# TOP2B (DNA topoisomerase 2) in Equus caballus

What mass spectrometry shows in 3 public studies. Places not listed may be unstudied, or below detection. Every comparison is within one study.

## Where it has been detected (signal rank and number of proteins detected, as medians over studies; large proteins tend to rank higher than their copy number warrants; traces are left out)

endometrium | rank 660 of 2000 (1 study)
superficial digital flexor tendon | rank 1900 of 4600 (1 study)
deep digital flexor tendon | rank 1900 of 3900 (1 study)
common digital extensor tendon | rank 2000 of 3800 (1 study)
articular cartilage | rank 2000 of 3000 (1 study)